# Drosophila melanogaster Artemis, isoform A (CG32164)

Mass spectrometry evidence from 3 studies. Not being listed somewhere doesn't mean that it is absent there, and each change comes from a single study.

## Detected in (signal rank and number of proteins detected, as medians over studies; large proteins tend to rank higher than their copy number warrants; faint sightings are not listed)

- S2R+ cells: no. 330 of 4200 (1 study)
- whole body: no. 750 of 3100 (1 study)

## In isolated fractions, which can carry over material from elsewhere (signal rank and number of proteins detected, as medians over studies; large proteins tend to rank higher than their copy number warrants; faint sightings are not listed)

- S2 cells, lipid droplets: no. 290 of 4100 (1 study)